# ENPEP – Glutamyl aminopeptidase, Sus scrofa

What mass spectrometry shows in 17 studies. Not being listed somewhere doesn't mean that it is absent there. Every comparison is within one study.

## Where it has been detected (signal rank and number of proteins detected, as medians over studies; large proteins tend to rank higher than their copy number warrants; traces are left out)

glomerulus	rank 55 of 1400 (1 study)
kidney	rank 110 of 3300 (1 study)
jejunum	rank 120 of 3500 (1 study)
ileal contents	rank 59 of 270 (1 study)
ileum	rank 210 of 3300 (1 study)
feces (microbial community with Sus scrofa domesticus)	rank 54 of 160 (1 study)
jejunum	rank 220 of 1300 (1 study)
lung	rank 1200 of 4600 (1 study)
jejunum (Sus scrofa domesticus with Porcine epidemic diarrhea virus)	rank 680 of 1300 (1 study)
proximal colon	rank 1200 of 3500 (1 study)
stomach pylorus	rank 1500 of 3000 (1 study)
lung	rank 2200 of 6100 (1 study)
cecum	rank 1700 of 3500 (1 study)
longissimus dorsi muscle	rank 2200 of 5100 (1 study)
pancreas	rank 2900 of 6900 (1 study)
liver	rank 2600 of 5600 (1 study)
duodenum	rank 2100 of 3500 (1 study)
heart left ventricle	rank 2400 of 3500 (1 study)
left atrium	rank 3200 of 5200 (1 study)
right ventricle	rank 3400 of 5000 (1 study)
anterior pituitary cells	rank 4400 of 6400 (1 study)

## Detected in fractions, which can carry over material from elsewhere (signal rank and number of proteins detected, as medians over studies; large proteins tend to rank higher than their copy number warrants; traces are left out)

seminal plasma, extracellular vesicles	rank 180 of 1700 (3 studies, 100 to 410)

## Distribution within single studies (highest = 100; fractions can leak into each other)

jejunum 100, distal colon 54, proximal colon 53

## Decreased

PEDV infection vs uninfected control [jejunum of 7-day-old piglets]: 5× (n=7)

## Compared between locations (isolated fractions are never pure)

jejunum vs proximal colon [gastrointestinal mucus of adult pig]: 1.9× higher (n=3)